Title: Mzb1 – Marginal zone B- and B1-cell-specific protein in Mus musculus

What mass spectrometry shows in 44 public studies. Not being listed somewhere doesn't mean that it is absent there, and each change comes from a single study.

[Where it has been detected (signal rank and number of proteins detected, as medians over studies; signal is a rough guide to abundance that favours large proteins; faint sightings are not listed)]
- marginal zone B cells [rank 460 of 4900 (1 study)]
- splenic marginal zone B cells [rank 460 of 4900 (1 study)]
- spleen [rank 600 of 7500 (9 studies, middle half 490 to 1900)]
- pre-B cells [rank 580 of 3100 (1 study)]
- peritoneal exudate cells [rank 780 of 4700 (1 study)]
- activated B cells [rank 1200 of 7800 (2 studies, 1100 to 1300)]
- lineage-negative bone marrow cells [rank 870 of 4000 (1 study)]
- bone marrow pro/pre-B cells [rank 1100 of 4200 (1 study)]
- spleen B cells [rank 1600 of 5900 (2 studies, 910 to 2200)]
- small intestine [rank 1800 of 6900 (1 study)]
- splenic red pulp macrophages [rank 1900 of 6400 (1 study)]
- colon [rank 1500 of 3700 (8 studies, middle half 1200 to 1700)]
- ileum [rank 2000 of 6100 (1 study)]
- hematopoietic progenitor cells [rank 2400 of 6600 (1 study)]
- B cells [rank 2300 of 6000 (1 study)]
- peritoneal mast cells [rank 2100 of 4700 (1 study)]
- intestine [rank 2700 of 7600 (3 studies, 490 to 4800)]
- stomach [rank 2800 of 8000 (2 studies, 2500 to 3100)]
- CD4+ T cells [rank 2800 of 7100 (3 studies, 2000 to 3000)]
- cecum [rank 2400 of 4200 (1 study)]
- bone marrow [rank 3000 of 5700 (2 studies, 1300 to 4600)]
- sublingual gland [rank 2400 of 3900 (1 study)]
- jejunum [rank 3800 of 7600 (2 studies, 2000 to 5500)]
- kidney [rank 3900 of 7700 (2 studies, 3400 to 4300)]
- distal colon [rank 3600 of 6000 (1 study)]
- proximal colon [rank 4000 of 5900 (1 study)]

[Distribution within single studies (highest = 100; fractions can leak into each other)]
- spleen 100, thymus 3

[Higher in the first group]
- primary B cells from mouse lymph nodes, activated in culture | LPS + IL-4 stimulation vs naive | 3.1-fold (n=3)
- splenic CD23+ B cells from mice, purified and stimulated in vitro | TLR9 ligand added vs none, in wild-type B cells stimulated with anti-IgM and anti-CD40 | 3-fold (n=4)
- splenic CD23+ B cells from mice, purified and stimulated in vitro | TLR9 ligand added vs none, in Rock1 knockout B cells stimulated with anti-IgM and anti-CD40 | 3.5-fold (n=4)
- B cells purified from lymph nodes of adult C57BL/6 mice | anti-CD40 + IL-4 (40 h) vs naive | 1.6-fold (n=3)
- sorted CD45-intermediate B220-intermediate IgM-negative pro- and pre-B cell precursors from bone marrow of mice | leukemia with heterozygous mutant IL7R vs control pro/pre-B cells | 2.7-fold (n=3)
- sorted CD45-intermediate B220-intermediate IgM-negative pro- and pre-B cell precursors from bone marrow of mice | leukemia with homozygous mutant IL7R vs control pro/pre-B cells | 3.5-fold (n=3)
- kidney of mice with hepatocyte-specific Uox deletion and control mice | liver-specific Uox knockout vs control | 2-fold (n=6)
- Lin-negative leukemia stem cells sorted from spleens of leukemic mice | Slc6a6 (TauT) knockout vs wild type | 2.7-fold (n=5)
- livers of adult female mice after 24 h fasting | hepatocyte Tsc1 knockout with RagA GTP vs wild type | 1.8-fold (n=4)
- lung tissue of mice | bleomycin-induced fibrosis at day 28 vs healthy day 0 | 4.1-fold (n=4)
- spleen of C57BL/6J mice | 4 weeks vs 1 week of age | 3.7-fold (n=10)

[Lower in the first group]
- splenic B cells from Cd23-cre mice activated for 24 h on CD40L-expressing feeder cells with IL-4 | Eif4a1 knockout vs wild type | 2.5-fold (n=3)
- primary B cells from mouse lymph nodes, activated in culture | rapamycin vs no rapamycin, both with anti-IgM + anti-CD40 + IL-4 | 3.1-fold (n=3)
- primary B cells from mouse lymph nodes | MYCi361 vs untreated, both activated | 1.7-fold (n=3)
- primary B cells from mouse lymph nodes | activated vs naive | 1.7-fold (n=3)
- livers of adult female mice after 24 h fasting | hepatocyte Tsc1 knockout vs wild type | 1.6-fold (n=4)
- splenic B cells from adult C57BL/6J mice | fluvastatin pre-treatment vs none, both LPS + IL-4 in normal medium | 1.8-fold (n=4)
- subcutaneous white adipose tissue of male C57BL/6J mice | cold (5 °C) vs thermoneutral (30 °C), 3 weeks | 2.1-fold (n=5)

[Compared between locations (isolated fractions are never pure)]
- Mus musculus | pDC vs cDC2 | 19-fold higher (n=4)
- Mus musculus | thymus vs spleen | 20-fold lower (n=3)